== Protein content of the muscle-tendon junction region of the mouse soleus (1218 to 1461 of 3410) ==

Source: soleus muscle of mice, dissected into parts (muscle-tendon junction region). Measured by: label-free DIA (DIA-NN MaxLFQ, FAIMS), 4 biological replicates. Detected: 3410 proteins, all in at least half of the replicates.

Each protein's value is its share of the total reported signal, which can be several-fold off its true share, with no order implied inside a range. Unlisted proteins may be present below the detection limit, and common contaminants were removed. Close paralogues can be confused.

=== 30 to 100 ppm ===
gene,description
Abcd3,ATP-binding cassette sub-family D member 3
Abce1,ATP-binding cassette sub-family E member 1
Ablim2,Actin-binding LIM protein 2
Acacb,Acetyl-CoA carboxylase 2
Acad9,"Complex I assembly factor ACAD9, mitochondrial"
Acss2,"Acetyl-coenzyme A synthetase, cytoplasmic"
Actr2,Actin-related protein 2
Adipoq,Adiponectin
Adprh,ADP-ribosylhydrolase ARH1
Ahsa1,Activator of 90 kDa heat shock protein ATPase homolog 1
Aldh5a1,"Succinate-semialdehyde dehydrogenase, mitochondrial"
Angptl7,Angiopoietin-related protein 7
Ank2,Ankyrin-2
Ank3,Ankyrin-3
Apoc1,Apolipoprotein C-I
Appl1,DCC-interacting protein 13-alpha
Arfgap2,ADP-ribosylation factor GTPase-activating protein 2
Arglu1,Arginine and glutamate-rich protein 1
Arpc1a,Actin-related protein 2/3 complex subunit 1A
Arpc1b,Actin-related protein 2/3 complex subunit 1B
Art3,Ecto-ADP-ribosyltransferase 3
Atg3,Ubiquitin-like-conjugating enzyme ATG3
Atp6v1c1,V-type proton ATPase subunit C 1
Basp1,Brain acid soluble protein 1
Bcl2l13,Bcl-2-like protein 13
Blmh,Bleomycin hydrolase
Bnip3,BCL2/adenovirus E1B 19 kDa protein-interacting protein 3
Bpgm,Bisphosphoglycerate mutase
Bpnt1,"3'(2'),5'-bisphosphate nucleotidase 1"
Bpnt2,"Golgi-resident adenosine 3',5'-bisphosphate 3'-phosphatase"
Cacybp,Calcyclin-binding protein
Camk2b,Calcium/calmodulin-dependent protein kinase type II subunit beta
Carhsp1,Calcium-regulated heat stable protein 1
Cbx3,Chromobox protein homolog 3
Ccs,Copper chaperone for superoxide dismutase
Cdh5,Cadherin-5
Cdk5,Cyclin-dependent kinase 5
Cdv3,Protein CDV3
Cilp,Cartilage intermediate layer protein 1
Clic5,Chloride intracellular channel protein 5
Clta,Clathrin light chain A
Clu,Clusterin
Cnpy2,Protein canopy homolog 2
Col14a1,Collagen alpha-1(XIV) chain
Col15a1,Collagen alpha-1(XV) chain
Col18a1,Collagen alpha-1(XVIII) chain
Comt,Catechol O-methyltransferase
Copb2,Coatomer subunit beta'
Copg1,Coatomer subunit gamma-1
Cops3,COP9 signalosome complex subunit 3
Cops4,COP9 signalosome complex subunit 4
Cops7a,COP9 signalosome complex subunit 7a
Coq7,"NADPH-dependent 3-demethoxyubiquinone 3-hydroxylase, mitochondrial"
Cox6a2,"Cytochrome c oxidase subunit 6A2, mitochondrial"
Creld1,Protein disulfide isomerase Creld1
Csnk2b,Casein kinase II subunit beta
Cstb,Cystatin-B
Cuta,Protein CutA
Cyb5b,Cytochrome b5 type B
Cyrib,CYFIP-related Rac1 interactor B
Dctn1,Dynactin subunit 1
Dhdh,"Trans-1,2-dihydrobenzene-1,2-diol dehydrogenase"
Dnajc11,DnaJ homolog subfamily C member 11
Dusp29,Dual specificity phosphatase 29
E0CYV9,Uncharacterized protein C4orf54 homolog
Ecpas,Proteasome adapter and scaffold protein ECM29
Ehbp1l1,EH domain-binding protein 1-like protein 1
Eif2a,Eukaryotic translation initiation factor 2A
Eif2s3y,"Eukaryotic translation initiation factor 2 subunit 3, Y-linked"
Eif5,Eukaryotic translation initiation factor 5
Eif5b,Eukaryotic translation initiation factor 5B
Eloc,Elongin-C
Enpp1,Ectonucleotide pyrophosphatase/phosphodiesterase family member 1
Entpd1,Ectonucleoside triphosphate diphosphohydrolase 1
Eri3,ERI1 exoribonuclease 3
Erp29,Endoplasmic reticulum resident protein 29
Erp44,Endoplasmic reticulum resident protein 44
Esd,S-formylglutathione hydrolase
Esyt1,Extended synaptotagmin-1
Faf1,FAS-associated factor 1
Fam162a,Protein FAM162A
Farsa,Phenylalanine--tRNA ligase alpha subunit
Fbxo40,F-box only protein 40
Fis1,Mitochondrial fission 1 protein
Fkbp1a,Peptidyl-prolyl cis-trans isomerase FKBP1A
Fkbp2,Peptidyl-prolyl cis-trans isomerase FKBP2
Flot2,Flotillin-2
Fubp1,Far upstream element-binding protein 1
Fxyd1,Phospholemman
Fyttd1,UAP56-interacting factor
Gabarap,Gamma-aminobutyric acid receptor-associated protein
Gar1,H/ACA ribonucleoprotein complex subunit 1
Get4,Golgi to ER traffic protein 4 homolog
Gfm2,"Ribosome-releasing factor 2, mitochondrial"
Gnas,Guanine nucleotide-binding protein G(s) subunit alpha isoforms short
Gpd2,"Glycerol-3-phosphate dehydrogenase, mitochondrial"
Gphn,Gephyrin
Gps1,COP9 signalosome complex subunit 1
Gpt,Alanine aminotransferase 1
H2-D1,"H-2 class I histocompatibility antigen, D-B alpha chain"
Hdgfl3,Hepatoma-derived growth factor-related protein 3
Hmgb2,High mobility group protein B2
Hnrnpa0,Heterogeneous nuclear ribonucleoprotein A0
Hnrnpf,Heterogeneous nuclear ribonucleoprotein F
Hnrnph1,Heterogeneous nuclear ribonucleoprotein H
Hsd11b1,11-beta-hydroxysteroid dehydrogenase 1
Hsd17b8,(3R)-3-hydroxyacyl-CoA dehydrogenase
Hspa12b,Heat shock 70 kDa protein 12B
Hyou1,Hypoxia up-regulated protein 1
Iars1,"Isoleucine--tRNA ligase, cytoplasmic"
Ilk,Scaffold protein ILK
Impdh2,Inosine-5'-monophosphate dehydrogenase 2
Iqgap1,Ras GTPase-activating-like protein IQGAP1
Itga1,Integrin alpha-1
Khsrp,Far upstream element-binding protein 2
Kif5b,Kinesin-1 heavy chain
Klc2,Kinesin light chain 2
Ktn1,Kinectin
Lin7c,Protein lin-7 homolog C
Lman1,Protein ERGIC-53
Lman2l,VIP36-like protein
Lpl,Lipoprotein lipase
Lrrc59,Leucine-rich repeat-containing protein 59
Lyrm4,LYR motif-containing protein 4
M6pr,Cation-dependent mannose-6-phosphate receptor
Magoh/Magohb,Protein mago nashi homolog
Map2k3,Dual specificity mitogen-activated protein kinase kinase 3
Mars1,"Methionine--tRNA ligase, cytoplasmic"
Mbp,Myelin basic protein
Me3,"NADP-dependent malic enzyme, mitochondrial"
Metap2,Methionine aminopeptidase 2
Mif,Macrophage migration inhibitory factor
Mri1,Methylthioribose-1-phosphate isomerase
Mrpl12,Large ribosomal subunit protein bL12m
Mrpl2,Large ribosomal subunit protein uL2m
Mrpl39,Large ribosomal subunit protein mL39
Mrpl45,Large ribosomal subunit protein mL45
Mrpl50,Large ribosomal subunit protein mL50
Mrps5,Small ribosomal subunit protein uS5m
Msi2,RNA-binding protein Musashi homolog 2
Msrb2,"Methionine-R-sulfoxide reductase B2, mitochondrial"
Mydgf,Myeloid-derived growth factor
Myl12b,Myosin regulatory light chain 12B
Myo1d,Unconventional myosin-Id
Ncln,BOS complex subunit NCLN
Ndufa1,NADH dehydrogenase [ubiquinone] 1 alpha subcomplex subunit 1
Nefm,Neurofilament medium polypeptide
Nherf2,Na(+)/H(+) exchange regulatory cofactor NHE-RF2
Nomo1,BOS complex subunit NOMO1
Nsf,Vesicle-fusing ATPase
Nt5dc3,5'-nucleotidase domain-containing protein 3
Oat,"Ornithine aminotransferase, mitochondrial"
Ogfr,Opioid growth factor receptor
Ola1,Obg-like ATPase 1
Olfml3,Olfactomedin-like protein 3
Osbp,Oxysterol-binding protein 1
P4ha1,Prolyl 4-hydroxylase subunit alpha-1
Pafah1b1,Platelet-activating factor acetylhydrolase IB subunit beta
Pak2,Serine/threonine-protein kinase PAK 2
Palld,Palladin
Pcyt1a,Choline-phosphate cytidylyltransferase A
Pdcl3,Phosducin-like protein 3
Pdia6,Protein disulfide-isomerase A6
Pdk1,"[Pyruvate dehydrogenase (acetyl-transferring)] kinase isozyme 1, mitochondrial"
Pex14,Peroxisomal membrane protein PEX14
Pfas,Phosphoribosylformylglycinamidine synthase
Pgp,Glycerol-3-phosphate phosphatase
Pgrmc1,Membrane-associated progesterone receptor component 1
Phykpl,5-phosphohydroxy-L-lysine phospho-lyase
Pithd1,PITH domain-containing protein 1
Plg,Plasminogen
Pm20d2,Xaa-Arg dipeptidase
Pnp,Purine nucleoside phosphorylase
Ppa2,"Inorganic pyrophosphatase 2, mitochondrial"
Ppm1a,Protein phosphatase 1A
Ppp1ca,Serine/threonine-protein phosphatase PP1-alpha catalytic subunit
Ppp2r5a,Serine/threonine-protein phosphatase 2A 56 kDa regulatory subunit alpha isoform
Ppp3ca,Protein phosphatase 3 catalytic subunit alpha
Ppp5c,Serine/threonine-protein phosphatase 5
Prkaca,cAMP-dependent protein kinase catalytic subunit alpha
Prrc2a,Protein PRRC2A
Prune1,Exopolyphosphatase PRUNE1
Prx,Periaxin
Psma2,Proteasome subunit alpha type-2
Psmd8,26S proteasome non-ATPase regulatory subunit 8
Pter,N-acetyltaurine hydrolase
Ptma,Prothymosin alpha
Ptpn11,Tyrosine-protein phosphatase non-receptor type 11
Purb,Transcriptional regulator protein Pur-beta
Qars1,Glutamine--tRNA ligase
Rabggta,Geranylgeranyl transferase type-2 subunit alpha
Rbm14,RNA-binding protein 14
Rbm3,RNA-binding protein 3
Rbp1,Retinol-binding protein 1
Rpl18,Large ribosomal subunit protein eL18
Rpl7a,Large ribosomal subunit protein eL8
Rpl8,Large ribosomal subunit protein uL2
Rps24,Small ribosomal subunit protein eS24
Rras,Ras-related protein R-Ras
RtcA,RNA 3'-terminal phosphate cyclase
Rufy3,Protein RUFY3
Sbds,Ribosome maturation protein SBDS
Scrn3,Secernin-3
Sec31a,Protein transport protein Sec31A
Sec31b,Protein transport protein Sec31B
Sf3a1,Splicing factor 3A subunit 1
Sfxn3,Sideroflexin-3
Slc20a2,Sodium-dependent phosphate transporter 2
Slc25a22,Mitochondrial glutamate carrier 1
Slc41a3,Solute carrier family 41 member 3
Slc4a1,Band 3 anion transport protein
Sms,Spermine synthase
Snrpa,U1 small nuclear ribonucleoprotein A
Snx2,Sorting nexin-2
Sord,Sorbitol dehydrogenase
Sri,Sorcin
Srp9,Signal recognition particle 9 kDa protein
Stat3,Signal transducer and activator of transcription 3
Stk24,Serine/threonine-protein kinase 24
Stom,Stomatin
Sumo1,Small ubiquitin-related modifier 1
Sun2,SUN domain-containing protein 2
Synj2bp,Synaptojanin-2-binding protein
Sypl1,Synaptophysin-like protein 1
Tardbp,TAR DNA-binding protein 43
Tars1,"Threonine--tRNA ligase 1, cytoplasmic"
Tatdn1,Deoxyribonuclease TATDN1
Tbca,Tubulin-specific chaperone A
Tcf12,Transcription factor 12
Tmpo,"Lamina-associated polypeptide 2, isoforms beta/delta/epsilon/gamma"
Tomm34,Mitochondrial import receptor subunit TOM34
Tomm70,Mitochondrial import receptor subunit TOM70
Trim28,Transcription intermediary factor 1-beta
Tuba8,Tubulin alpha-8 chain
Ubxn1,UBX domain-containing protein 1
Uchl3,Ubiquitin carboxyl-terminal hydrolase isozyme L3
Usp15,Ubiquitin carboxyl-terminal hydrolase 15
Usp9x,Ubiquitin carboxyl-terminal hydrolase 9X
Vars1,Valine--tRNA ligase
Vcan,Versican core protein
Vps36,Vacuolar protein-sorting-associated protein 36
Xpnpep1,Xaa-Pro aminopeptidase 1
Yars2,"Tyrosine--tRNA ligase, mitochondrial"
Ywhab,14-3-3 protein beta/alpha